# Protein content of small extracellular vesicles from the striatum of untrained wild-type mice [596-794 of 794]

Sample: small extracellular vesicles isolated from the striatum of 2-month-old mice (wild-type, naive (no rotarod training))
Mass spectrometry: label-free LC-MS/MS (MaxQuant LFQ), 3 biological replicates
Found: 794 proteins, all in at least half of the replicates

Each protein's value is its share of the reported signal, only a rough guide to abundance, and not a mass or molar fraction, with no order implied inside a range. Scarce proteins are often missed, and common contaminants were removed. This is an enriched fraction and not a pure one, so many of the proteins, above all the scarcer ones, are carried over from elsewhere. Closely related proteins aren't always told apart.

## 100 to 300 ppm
Aldh5a1
Ca2
Cyfip1
Dpysl5
Dync1li1
Enpp6
Glod4
Idh1
Mapre3
Ogdh
Pfkl
Snrpd3
Sorcs2
Strn
Taldo1

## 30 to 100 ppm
Aco1
Acsl1/Acsl5
Acsl6
Actn4
Actr3b
Acy1
Adam10
Adam11
Adcy9
Adh5
Agl
Akr1a1
Alad
Aldh2
Aldh7a1
Anks1b
Anxa3
Ap3b2
Ap3d1
Ap3m2
Apeh
Apmap
Appl1
Arl3
Atl1
Atp8a2
Atp9a
Baiap2
Blvra
Brk1
Ca4
Cab39
Cadm4
Capn5
Ccny
Cdc37
Cisd2
Ckap5
Cnpy2
Cops4
Coro1b
Coro1c
Cpne2
Creld1
Crk
Cse1l
Ctnnb1
Cul1
Cul3
Cyb5a
Dars1
Dclk1
Dctn1
Dlg2
Dlg3
Dmxl2
Dnajc6
Dpp3
Dpysl4
Efr3b
Ehd4
Eif4h
Emc1
Entpd3
Epb41l2
Exog
G6pdx
Gabra4
Gdpd1
Get3
Grhpr
Grid1
Grm5
Gucy1b1
Hpcal1
Hsd17b4
Hspa2
Hspa9
Ide
Il1rapl1
Inpp1
Ipo5
Isyna1
Itgav
Itgb2
Itpr1
Kcnd2
Kpnb1
Lap3
Lingo1
Lrrc57
Lta4h
Manf
Map2
Map2k4
Micu3
Myl12b
Nbea
Ndufs5
Ndufs7
Nf1
Nln
Nptxr
Nrxn1
Nsfl1c
Ogt
Oxct1
Oxr1
P2ry12
Pacs1
Pak1/Pak3
Pc
Pcbp1
Pcp4
Pdcd6ip
Pdia4
Pithd1
Plch2
Plxna1
Plxnb2
Ppa2
Ppfia3
Ppme1
Ppp6r3
Prdx3
Prmt1
Psmc3
Psmd11
Psmd12
Psmd3
Psmd6
Ptpn11
Ptprd
Rab23
Rap1gap
Rars1
Rgs20
Rhog
Rnh1
Septin2
Sfxn1
Sgip1
Sh3glb2
Slc12a2
Slc2a13
Slc44a1
Snx2/Snx1
Snx27
Sort1
Spr
Sri
Srm
Srr
Sugt1
Susd2
Synpr
Syt12
Tbc1d24
Tf
Th
Timm8a1/Timm8a2
Tln2
Tm9sf2
Tmem121b
Tppp3
Trpv2
Tufm
Twf1
Txndc17
Txndc5
Ube2l3
Ubqln2
Uggt1
Usp14
Usp9x
Vat1
Vat1l
Vcan
Vps26b
Wdr48
Xpnpep1
Yars1

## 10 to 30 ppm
Arhgap26
Sv2c